**ARVCF delta catenin family member (ARVCF), Macaca mulatta**

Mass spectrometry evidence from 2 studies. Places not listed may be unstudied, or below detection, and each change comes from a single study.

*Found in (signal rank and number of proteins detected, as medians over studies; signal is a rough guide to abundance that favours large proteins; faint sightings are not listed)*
- skin of back [rank 2500 of 5300 (1 study)]
- hippocampus [rank 3700 of 5800 (1 study)]

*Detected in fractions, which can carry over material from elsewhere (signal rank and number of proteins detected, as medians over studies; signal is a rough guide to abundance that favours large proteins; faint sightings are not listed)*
- lens nucleus, water-insoluble fraction [rank 35 of 270 (1 study)]

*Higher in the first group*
- water-insoluble vs water-soluble fraction, young — lens nucleus of female rhesus macaques — 9.5x (n=4)
- water-insoluble vs water-soluble fraction, old — lens nucleus of female rhesus macaques — 2.5x (n=4)